Nematode Polyprotein Allergen related (npa-1), Caenorhabditis elegans

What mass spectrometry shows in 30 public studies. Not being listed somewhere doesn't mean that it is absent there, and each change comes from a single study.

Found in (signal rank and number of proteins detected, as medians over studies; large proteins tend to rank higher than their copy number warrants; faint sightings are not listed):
  young adult; no. 34 of 3000 (4 studies, 10 to 260)
  whole animal; no. 71 of 4700 (4 studies, 8 to 1900)
  dauer larva; no. 120 of 3100 (1 study)
  L4 larva; no. 100 of 1700 (1 study)
  larva; no. 150 of 3300 (1 study)
  whole body; no. 170 of 3300 (8 studies, middle half 92 to 270)
  whole organism; no. 240 of 3800 (7 studies, 22 to 2000)
  gonad; no. 220 of 2500 (1 study)
  adult worm; no. 250 of 2100 (1 study)
  intestine; no. 260 of 2100 (1 study)
  embryo; no. 720 of 1900 (1 study)

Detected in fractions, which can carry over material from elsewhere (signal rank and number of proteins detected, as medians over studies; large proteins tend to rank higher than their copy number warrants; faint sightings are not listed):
  whole-animal lysate, soluble fraction; no. 25 of 4000 (1 study)
  larva, soluble fraction; no. 41 of 790 (1 study)
  whole animal, polysomes; no. 560 of 2900 (1 study)

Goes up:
  insoluble protein aggregates from Caenorhabditis elegans | day 6 vs day 0, wild type | 2.3× (n=3)
  whole adult C. elegans worms | day 5 vs day 1 of adulthood, wild type | 1.9× (n=4)
  whole adult C. elegans worms | day 15 vs day 1 of adulthood, wild type | 1.7× (n=4)
  whole adult C. elegans worms | daf-2(e1370) vs wild type, both at day 15 of adulthood | 1.6× (n=4)
  whole adult Caenorhabditis elegans worms fed E. coli HT115 | adult day 12 vs adult day 2, both control RNAi | 2.1× (n=5)
  whole 4-day-old adult Caenorhabditis elegans EG1285 unc-47p::GFP GABAergic reporter worms | 200 µg/mL silica nanoparticles vs water mock control | 1.5× (n=6)

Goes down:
  single whole aged Caenorhabditis elegans worms | mobility class C vs mobility class A | 37× (n=10)
  single whole aged Caenorhabditis elegans worms | mobility class C vs mobility class B | 31× (n=10)
  insoluble fraction of lysate from non-synchronized hsp-17 deletion Caenorhabditis elegans heated at 37 °C | added Sip1 vs no added chaperone | 32× (n=4)
  whole adult Caenorhabditis elegans worms fed E. coli HT115 | tif-1A RNAi vs control RNAi at adult day 12 | 2.7× (n=5)
  whole adult Caenorhabditis elegans wild-type N2 worms | Pseudomonas aeruginosa PA14 infection vs E. coli OP50 in wild-type worms | 2.2× (n=5)

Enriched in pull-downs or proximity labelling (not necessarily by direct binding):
  GFP-Trap pull-downs from Caenorhabditis elegans | GCN-1 pull-down vs N2 control | 9.5× (n=3)